# Human plasma proteins captured by streptolysin O versus a GFP control bait (plasma diluted to 50%)

Streptolysin O is a pore-forming cytolysin secreted by group A Streptococcus. Here the recombinant toxin on Strep-Tactin resin was incubated with pooled human plasma diluted to half strength in PBS, and the biotin-eluted proteins were compared with those from a tagged GFP bait treated the same way.

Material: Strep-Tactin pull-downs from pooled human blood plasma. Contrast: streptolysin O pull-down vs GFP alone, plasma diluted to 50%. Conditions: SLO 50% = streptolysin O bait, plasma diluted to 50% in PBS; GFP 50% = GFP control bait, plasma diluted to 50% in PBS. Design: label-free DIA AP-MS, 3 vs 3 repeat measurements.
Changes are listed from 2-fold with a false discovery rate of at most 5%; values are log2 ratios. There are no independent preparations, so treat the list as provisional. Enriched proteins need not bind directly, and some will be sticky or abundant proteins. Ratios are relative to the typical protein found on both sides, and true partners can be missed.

Of 182 proteins compared, 69 were enriched.

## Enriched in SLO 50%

| Gene | Protein | Log2 fold change | Same direction in |
| --- | --- | --- | --- |
| IGLC2 | Immunoglobulin lambda constant 2 | +7.1 | 3/3 |
| IGLV1-47 | Immunoglobulin lambda variable 1-47 | +6.2 | 3/3 |
| IGLV3-9 | Immunoglobulin lambda variable 3-9 | +5.4 | 3/3 |
| IGLV3-27 | Immunoglobulin lambda variable 3-27 | +5.2 | 3/3 |
| IGKV3D-20 | Immunoglobulin kappa variable 3D-20 | +4.7 | 3/3 |
| IGHG1 | Immunoglobulin heavy constant gamma 1 | +4.5 | 3/3 |
| IGKV1-5 | Immunoglobulin kappa variable 1-5 | +4.1 | 3/3 |
| C9 | Complement component C9 | +4.1 | 3/3 |
| IGLC7 | Immunoglobulin lambda constant 7 | +4.1 | 3/3 |
| C1QB | Complement C1q subcomponent subunit B | +4.0 | 3/3 |
| IGLL5 | Immunoglobulin lambda-like polypeptide 5 | +3.9 | 3/3 |
| CFP | Properdin | +3.9 | 3/3 |
| C7 | Complement component C7 | +3.8 | 3/3 |
| IGLV3-10 | Immunoglobulin lambda variable 3-10 | +3.8 | 3/3 |
| IGKV2-28 | Immunoglobulin kappa variable 2-28 | +3.6 | 3/3 |
| A0A0J9YY99 | Ig-like domain-containing protein | +3.6 | 3/3 |
| IGKC | Immunoglobulin kappa constant | +3.5 | 3/3 |
| IGHG4 | Immunoglobulin heavy constant gamma 4 | +3.4 | 3/3 |
| IGHV2-70D | Immunoglobulin heavy variable 2-70D | +3.4 | 3/3 |
| IGHV1-2 | Immunoglobulin heavy variable 1-2 | +3.2 | 3/3 |
| C8A | Complement component C8 alpha chain | +3.1 | 3/3 |
| IGKV1D-33 | Immunoglobulin kappa variable 1D-33 | +3.0 | 3/3 |
| IGHV4-61 | Immunoglobulin heavy variable 4-61 | +3.0 | 3/3 |
| IGKV3D-11 | Immunoglobulin kappa variable 3D-11 | +2.8 | 3/3 |
| IGHA1 | Immunoglobulin heavy constant alpha 1 | +2.8 | 3/3 |
| C1QA | Complement C1q subcomponent subunit A | +2.7 | 3/3 |
| C1S | Complement C1s subcomponent | +2.6 | 3/3 |
| IGHV5-51 | Immunoglobulin heavy variable 5-51 | +2.6 | 3/3 |
| IGHV3-74 | Immunoglobulin heavy variable 3-74 | +2.4 | 3/3 |
| IGKV1-27 | Immunoglobulin kappa variable 1-27 | +2.4 | 3/3 |
| IGHG3 | Immunoglobulin heavy constant gamma 3 | +2.4 | 3/3 |
| IGHV3-7 | Immunoglobulin heavy variable 3-7 | +2.2 | 3/3 |
| IGKV3-20 | Immunoglobulin kappa variable 3-20 | +2.2 | 3/3 |
| SPP2 | Secreted phosphoprotein 24 | +2.2 | 3/3 |
| C1R | Complement C1r subcomponent | +2.1 | 3/3 |
| APOE | Apolipoprotein E | +2.1 | 3/3 |
| IGKV3D-15 | Immunoglobulin kappa variable 3D-15 | +2.1 | 3/3 |
| IGHV3-49 | Immunoglobulin heavy variable 3-49 | +2.1 | 3/3 |
| SERPING1 | Plasma protease C1 inhibitor | +2.0 | 3/3 |
| C6 | Complement component C6 | +2.0 | 3/3 |
| PLG | Plasminogen | +1.7 | 3/3 |
| C4BPA | C4b-binding protein alpha chain | +1.6 | 3/3 |
| CLU | Clusterin | +1.6 | 3/3 |
| SAA4 | Serum amyloid A-4 protein | +1.5 | 3/3 |
| IGHV4-28 | Immunoglobulin heavy variable 4-28 | +1.4 | 3/3 |
| C3 | Complement C3 | +1.3 | 3/3 |
| IGLV3-19 | Immunoglobulin lambda variable 3-19 | +1.3 | 3/3 |
| C4A | Complement C4-A | +1.2 | 3/3 |
| HSPA5 | Endoplasmic reticulum chaperone BiP | +1.2 | 3/3 |
| IGHA2 | Immunoglobulin heavy constant alpha 2 | +1.1 | 3/3 |
| CPN2 | Carboxypeptidase N subunit 2 | +1.1 | 3/3 |

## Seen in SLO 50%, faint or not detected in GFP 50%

| Gene | Protein name | Replicates detected |
| --- | --- | --- |
| A0A0G2JRQ6 | Ig-like domain-containing protein | 3/3 |
| C1QC | Complement C1q subcomponent subunit C | 3/3 |
| IGHV3-72 | Immunoglobulin heavy variable 3-72 | 3/3 |
| C5 | Complement C5 | 3/3 |
| CAMP | Cathelicidin antimicrobial peptide | 3/3 |
| PF4 | Platelet factor 4 | 3/3 |
| C8B | Complement component C8 beta chain | 3/3 |
| APOC4 | Apolipoprotein C-IV | 3/3 |
| IGLV6-57 | Immunoglobulin lambda variable 6-57 | 3/3 |
| IGLV3-21 | Immunoglobulin lambda variable 3-21 | 3/3 |
| IGKV6-21 | Immunoglobulin kappa variable 6-21 | 3/3 |
| UBB | Polyubiquitin-B | 3/3 |
| IGLL1 | Immunoglobulin lambda-like polypeptide 1 | 3/3 |
| IGLV1-51 | Immunoglobulin lambda variable 1-51 | 3/3 |
| IGKV1-17 | Immunoglobulin kappa variable 1-17 | 3/3 |
| FCN3 | Ficolin-3 | 3/3 |
| IGHV3-15 | Immunoglobulin heavy variable 3-15 | 3/3 |
| IGHV3-38-3 | Probable non-functional immunoglobulin heavy variable 3-38-3 | 3/3 |

Antibody chains lead the enriched set, accompanied by the C1 complex (C1q A, B and C, C1r, C1s), terminal complement components and properdin, consistent with antibody-mediated complement engagement on the toxin. Plasminogen is also modestly enriched, in line with the known link between streptolysin O and plasminogen activation.